# T8B10_80 (At3g60420) in Arabidopsis thaliana

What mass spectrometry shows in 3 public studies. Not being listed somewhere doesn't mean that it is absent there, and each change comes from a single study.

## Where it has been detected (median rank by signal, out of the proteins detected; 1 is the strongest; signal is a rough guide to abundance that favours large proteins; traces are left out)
- whole plant | #6800 of 10000 (1 study)

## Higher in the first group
- whole Arabidopsis thaliana plants | var1-1 mutant vs wild type, under cold stress at 12 °C | 6.8-fold (n=3)

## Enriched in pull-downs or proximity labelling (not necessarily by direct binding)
- anti-GFP pull-downs from leaves of adult Arabidopsis thaliana plants inoculated with Pseudomonas syringae pv. tomato DC3000 hrcC- | YFP-RH3 pull-down vs untransformed control, Pst DC3000 hrcC- inoculated | 4.1-fold (n=3)
- anti-GFP pull-downs from leaves of adult Arabidopsis thaliana plants inoculated with Pseudomonas syringae pv. tomato DC3000 (HopZ1a) | YFP-RH3 pull-down vs untransformed control, Pst DC3000 (HopZ1a) inoculated | 3.7-fold (n=3)